CG3568 ADP-ribosylarginine hydrolase CG3568 in Drosophila melanogaster

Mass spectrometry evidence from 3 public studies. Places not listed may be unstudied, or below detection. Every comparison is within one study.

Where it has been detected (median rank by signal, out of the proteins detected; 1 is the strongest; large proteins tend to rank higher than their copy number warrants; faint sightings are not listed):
- testis | no. 3700 of 5700 (1 study)

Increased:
- RpS3 heterozygous mutant vs wild type — wing imaginal discs of third-instar larvae of Drosophila melanogaster — 2.5-fold (n=3)

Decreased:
- Lsp2 knockdown vs control — Drosophila melanogaster prepupae — 2.3-fold (n=6)